# EMC1 (ER membrane protein complex subunit 1), Saccharomyces cerevisiae [P25574]

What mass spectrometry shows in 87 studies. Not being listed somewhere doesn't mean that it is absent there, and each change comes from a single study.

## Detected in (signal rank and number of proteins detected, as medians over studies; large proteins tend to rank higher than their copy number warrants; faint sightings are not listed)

cultured cells [no. 910 of 3300 (69 studies, middle half 700 to 1200)]
meiotic cells [no. 1100 of 2600 (1 study)]
colonies [no. 1300 of 2500 (1 study)]

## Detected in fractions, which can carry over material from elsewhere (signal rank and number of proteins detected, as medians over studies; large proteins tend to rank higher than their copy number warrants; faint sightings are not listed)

cultured cells, ER membranes, Rtn1 immunoisolation [no. 19 of 1600 (1 study)]
cultured cells, ER membranes, Elo3 immunoisolation [no. 44 of 2100 (1 study)]
cultured cells, vacuolar membrane [no. 89 of 2600 (1 study)]
cultured cells, carbonate-washed membranes [no. 130 of 2900 (1 study)]
cultured cells, 6,000 g pellet [no. 320 of 4000 (1 study)]
cultured cells, vacuoles [no. 210 of 1200 (3 studies, 170 to 420)]
cultured cells, 3,000 g pellet [no. 450 of 3900 (1 study)]
cultured cells, 12,000 g pellet [no. 450 of 3600 (1 study)]
cultured cells, crude membranes [no. 480 of 3500 (1 study)]
cultured cells, 1,000 g pellet [no. 500 of 3900 (1 study)]
cultured cells, nucleus [no. 500 of 3400 (2 studies, 310 to 690)]
cultured cells, mitochondria [no. 580 of 3000 (3 studies, 380 to 820)]
cultured cells, insoluble fraction [no. 640 of 3000 (2 studies, 530 to 760)]
cultured cells, 24,000 g pellet [no. 1000 of 3400 (1 study)]
cultured cells, chromatin [no. 1200 of 4300 (2 studies, 910 to 1400)]

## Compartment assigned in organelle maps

endoplasmic reticulum [yeast cells]

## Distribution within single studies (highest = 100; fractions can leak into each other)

fractions of cultured cells: ER membranes, Rtn1 immunoisolation 100, carbonate-washed membranes 16, crude membranes 7, whole 3
fractions of cultured cells: 6,000 g pellet 100, 3,000 g pellet 83, 1,000 g pellet 68, 12,000 g pellet 55, down to 78,000 g pellet 1

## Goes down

two-compartment scale-down system with glucose gradients vs single well-mixed chemostat — glucose-limited chemostat cultures of Saccharomyces cerevisiae CEN.PK113-7D — 1.6× (n=18)
Zeocin vs untreated, in wild-type cells — chromatin fraction of alpha-factor G1-arrested Saccharomyces cerevisiae cells — 1.6× (n=3)
37 °C for 60 min vs 25 °C, wild type — Saccharomyces cerevisiae cells — 1.6× (n=3)
42 °C for 60 min vs 25 °C, Hsf1-depleted Msn2/4-deleted cells — Saccharomyces cerevisiae cells — 2.8× (n=3)
37 °C for 60 min vs 25 °C, Hsf1-depleted Msn2/4-deleted cells — Saccharomyces cerevisiae cells — 2.2× (n=3)
Hsf1 depletion with Msn2/Msn4 deletion vs wild type, at 37 °C for 60 min — Saccharomyces cerevisiae cells — 1.6× (n=3)
desiccated and rehydrated soluble fraction vs total lysate — clarified lysate of Saccharomyces cerevisiae BY4742 cells from log-phase culture — 2× (n=3)

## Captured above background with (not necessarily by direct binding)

BioID2-HA-Emc6 HA pull-down vs BioID2-HA-Sbh1 control — anti-HA immunoprecipitates from Saccharomyces cerevisiae cells expressing BioID2-HA-tagged proteins — 240× (n=3)
TurboID-HA-Emc6 streptavidin pull-down vs TurboID-HA-Sbh1 control — streptavidin pull-downs from Saccharomyces cerevisiae cells expressing TurboID-HA-tagged proteins and grown with biotin — 12× (n=3)
TurboID-HA-Emc6 streptavidin pull-down vs TurboID-HA-Sbh1 control, both with ABOLISH — streptavidin pull-downs from Saccharomyces cerevisiae cells expressing TurboID-HA-tagged proteins with the ABOLISH auxin-inducible degron system for the endogenous biotin ligase, grown with biotin and auxin — 25× (n=3)
His-Hsc82 pull-down vs untagged strain pull-down — cobalt-affinity pull-downs from UV-irradiated Saccharomyces cerevisiae W303 cells — quantified only in His-Hsc82 WT (n=3)
ALFA-tagged Lcb1 pull-down vs untagged control pull-down — anti-ALFA pull-downs from Saccharomyces cerevisiae cells — 6.4× (n=3)
ALFA-tagged Lcb1 lacking transmembrane helix 1 pull-down vs untagged control pull-down — anti-ALFA pull-downs from Saccharomyces cerevisiae cells — 2.8× (n=3)

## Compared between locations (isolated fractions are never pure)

pellet vs supernatant fraction, unstressed — high-speed sedimentation fractions of cross-linked lysate of Saccharomyces cerevisiae cells expressing Myc-tagged Tpk3 — 3.4× higher (n=3)
Elo3-isolated ER membranes vs whole cell lysate — Saccharomyces cerevisiae cells expressing Elo3 bait grown in SCD complete medium — 25× higher (n=3)
Rtn1-isolated ER membranes vs whole cell lysate — Saccharomyces cerevisiae cells expressing Rtn1 bait grown in SCD complete medium — 19× higher (n=3)